## Polar metabolites of the pons in 92-week-old C57BL/6N mice (HILIC, negative ion mode)

The pons was separated from the medulla and hypothalamus in brains of aged wild-type C57BL/6N mice of both sexes, collected after saline perfusion. Polar metabolites were profiled by HILIC mass spectrometry in negative ion mode. The pons is a brainstem region rich in myelinated fibre tracts.

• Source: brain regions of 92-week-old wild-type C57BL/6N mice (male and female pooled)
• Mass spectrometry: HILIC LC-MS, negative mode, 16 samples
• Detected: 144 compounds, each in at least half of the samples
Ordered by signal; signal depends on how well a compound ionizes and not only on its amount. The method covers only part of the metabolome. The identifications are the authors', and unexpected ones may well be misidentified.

• Glutamic acid
• Hypoxanthine
• Aspartic acid
• myo-Inositol
• Inosine
• Uridine
• Pyroglutamic acid
• Inositol
• Arginine
• Adenine
• Anserine
• Uracil
• Hexose phosphate
• N-Acetylaspartic acid
• Pyruvic acid
• Guanosine
• gamma-Glutamylglutamic acid
• Azelaic acid
• 2-Hydroxyglutaric acid
• Pimelic acid
• Ala-Thr
• Cystine
• Alanyl-Glutamic acid
• Cystathionine
• 3'-AMP
• Glycerol 3-phosphate
• Thr-Ala
• Glyceraldehyde
• Histidine
• Adipic acid
• 3-Methyladipic acid
• N-Acetylneuraminic acid
• UDP-N-acetylglucosamine
• Phenylalanine
• Sebacic acid
• Allantoin
• Ser-Gly
• 2-Hydroxyisobutyric acid
• Suberic acid
• 4-Ketopimelic acid
• gamma-Glutamylglutamine
• Sorbitol
• Undecanedioic acid
• Methionine sulfoxide
• Creatinine
• Hexadecanedioic acid
• FA 22:6
• Guanine
• Norleucine
• Arabitol
• Ser-Thr
• Dehydroascorbic acid
• N-Acetylglucosamine 6-phosphate
• Gly-Asp
• 4-Hydroxyphenyllactic acid
• Cholesterol sulfate
• Val-Ser
• Benzoic acid
• Trehalose
• 3-Hydroxyvaleric acid
• Tetradecanedioic acid
• UMP
• 4-Hydroxybenzoic acid
• 2-Hydroxystearic acid
• Tryptophan
• Orotic acid
• Saccharopine
• 6-Hydroxycaproic acid
• UDP-glucose
• Ala-Asp
• Maleic acid
• Ala-Ala
• Valyl-Threonine
• Fucose 1-phosphate
• Dodecanedioic acid
• Asp-Asp
• Citramalic acid
• Ser-Val
• Octadecanedioic acid
• Sorbose
• Propionic acid
• Mannose
• Pro-Ser
• 2'-Deoxyuridine
• 10-Hydroxydecanoic acid
• Hydroxypalmitic acid
• Pseudouridine
• Thr-Asp
• Glu-Thr
• 3-Hydroxydodecanoic acid
• N6-Acetyllysine
• 2-Isopropylmalic acid
• N-Acetylgalactosaminitol
• N-Acetylcarnosine
• Phosphotyrosine
• Glycyl-Valine
• Benzyl acetate
• N-Acetylglucosaminylasparagine
• Arabinonic acid
• Traumatic acid
• Cysteic acid
• Val-Glu
• Thymidine
• S-Sulfocysteine
• 12,13-EpOME
• Hypotaurine
• Dinorprostaglandin E1
• Lactitol
• Glyceric acid
• Psicose
• Ile-Leu
• Ascorbic acid
• Purine
• Salicyl alcohol
• Homogentisic acid
• Glucuronic acid
• Ethylmalonic acid
• N-Acetylcysteine
• Palmitic acid
• Oleic acid
• Prostaglandin F2beta
• Cellobiose
• Leu-Gln
• Valyl-Asparagine
• N-Isobutyrylglycine
• 4-Hydroxy-6-methyl-2-pyrone
• Carnosine
• Homovanillic acid
• 5-HETE
• ADP-ribose
• Mucic acid
• Indoxyl sulfate
• N-Acetylglutamic acid
• N-Acetylhistidine
• 9-HpODE
• Ferulic acid
• NAD+
• Cytidine
• Methylcatechol
• 5-Hydroxyisophthalic acid
• gamma-Glutamyltyrosine
• 2-Phosphoglyceric acid
• 13,14-Dihydro-15-keto-PGE2
• Hexanoylglycine

The profile is led by glutamate, hypoxanthine, aspartate, myo-inositol and inosine. Cystathionine and cystine are among the more prominent minor components. As in other post-mortem brain samples, hypoxanthine and inosine partly reflect ATP degradation during collection.